SM 42:0;O2

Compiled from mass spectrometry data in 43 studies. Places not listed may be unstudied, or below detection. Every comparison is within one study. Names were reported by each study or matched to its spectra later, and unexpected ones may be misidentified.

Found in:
- blood serum (Homo sapiens); 4 studies
- blood plasma (Homo sapiens); 3 studies
- urine (Homo sapiens); 2 studies
- cerebellum (Mus musculus); 2 studies
- medulla (Mus musculus); 2 studies
- midbrain (Mus musculus); 2 studies
- pons (Mus musculus); 2 studies
- thalamus (Mus musculus); 2 studies
- blood plasma (Mus musculus); 2 studies
- liver (Mus musculus); 2 studies
- blood serum (Rattus norvegicus); 2 studies
- uterine flush (Bos taurus); 1 study
- blood serum (Bos taurus); 1 study
- duodenum (Canis lupus familiaris); 1 study
- ileum (Canis lupus familiaris); 1 study
- colon (Canis lupus familiaris); 1 study
- rectum (Canis lupus familiaris); 1 study
- skeletal muscle (Danio rerio); 1 study
- K562 cells (Homo sapiens); 1 study
- liver (Homo sapiens); 1 study
- 22Rv1 cells (Homo sapiens); 1 study
- induced pluripotent stem cells (Homo sapiens); 1 study
- pluripotent stem cells (Homo sapiens); 1 study
- definitive endoderm (Homo sapiens); 1 study
- anterior foregut endoderm (Homo sapiens); 1 study
- lung progenitor cells (Homo sapiens); 1 study
- stool (Homo sapiens); 1 study
- superior frontal white matter (Homo sapiens); 1 study
- superior parietal white matter (Homo sapiens); 1 study
- HT-29 spheroids (Homo sapiens); 1 study
- U2OS cells (Homo sapiens); 1 study
- MIA PaCa-2 cells (Homo sapiens); 1 study
- RCC4 cells (Homo sapiens); 1 study
- A549 cells (Homo sapiens); 1 study
- blood serum (Mus musculus); 1 study
- cecum (Mus musculus); 1 study
- cecum (Mus musculus with Bacteroides thetaiotaomicron); 1 study
- cerebral cortex (Mus musculus); 1 study
- hippocampus (Mus musculus); 1 study
- hypothalamus (Mus musculus); 1 study
- olfactory bulb (Mus musculus); 1 study
- basal ganglia (Mus musculus); 1 study
- skeletal muscle (Mus musculus); 1 study
- lung airways (Mus musculus); 1 study
- heart (Mus musculus); 1 study
- liver tumor (Mus musculus); 1 study
- CD8+ T cells (Mus musculus); 1 study
- mPDAC1 cells (Mus musculus); 1 study
- pancreatic tumor cancer cells (Mus musculus); 1 study
- pancreatic cancer cells (Mus musculus); 1 study
- bone marrow-derived macrophages (Mus musculus); 1 study
- blood serum (Oncorhynchus mykiss); 1 study
- hippocampus (Rattus norvegicus); 1 study
- heart (Rattus norvegicus); 1 study
- kidney (Rattus norvegicus); 1 study
- lung (Rattus norvegicus); 1 study
- liver (Rattus norvegicus); 1 study
- blood plasma (Rattus norvegicus); 1 study

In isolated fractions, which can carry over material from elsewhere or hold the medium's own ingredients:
- culture medium (Cricetulus griseus); 1 study
- skeletal muscle, mitochondria (Mus musculus); 1 study

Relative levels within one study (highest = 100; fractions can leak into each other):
- Mus musculus: medulla 100, pons 83, thalamus 76, hypothalamus 56, down to hippocampus 22

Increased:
- 10 µM fumonisin B1 vs vehicle — human A549 lung cancer cells — 1.7× (n=3)
- LPS plus IFNγ vs untreated — bone marrow-derived macrophages from mice — 3× (n=4)
- phosphoethanolamine (1 day) vs control medium — activated OT-I CD8+ T cells from mice expanded in culture — 2.4× (n=5)
- phosphoethanolamine (3 days) vs control medium — activated OT-I CD8+ T cells from mice expanded in culture — 6.2× (n=5)
- phosphoethanolamine (5 days) vs control medium — activated OT-I CD8+ T cells from mice expanded in culture — 6.5× (n=5)
- R92W-TnT mutant vs control — hearts of mice — 1.6× (n=8)

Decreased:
- myriocin vs no myriocin, both on trans unsaturated fat high-fat diet — blood plasma of Ldlr-/- mice fed a high-fat diet — 2.3× (n=10)